Title: Homo sapiens OR2T1 – Olfactory receptor 2T1

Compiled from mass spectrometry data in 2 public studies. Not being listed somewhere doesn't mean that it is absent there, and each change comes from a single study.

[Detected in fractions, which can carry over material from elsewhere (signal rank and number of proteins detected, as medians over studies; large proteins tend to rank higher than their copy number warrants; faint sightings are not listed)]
* foreskin fibroblasts, cytoplasm	#880 of 5900 (1 study)
* foreskin fibroblasts, nucleus	#1300 of 4500 (1 study)

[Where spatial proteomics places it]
* nucleus (UniProt gives cell membrane)	NCI-H2009 cells